Proteus mirabilis fbp – Fructose-1,6-bisphosphatase class 1

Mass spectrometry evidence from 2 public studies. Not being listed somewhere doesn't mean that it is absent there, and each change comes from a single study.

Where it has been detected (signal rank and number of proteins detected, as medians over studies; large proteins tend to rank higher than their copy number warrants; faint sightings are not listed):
  cultured cells  no. 240 of 1700 (1 study)
  biofilm (Proteus mirabilis with Escherichia coli with Enterococcus faecalis)  no. 820 of 5700 (1 study)
  biofilm (Proteus mirabilis with Escherichia coli)  no. 830 of 5300 (1 study)
  biofilm (Proteus mirabilis with Enterococcus faecalis)  no. 920 of 5000 (1 study)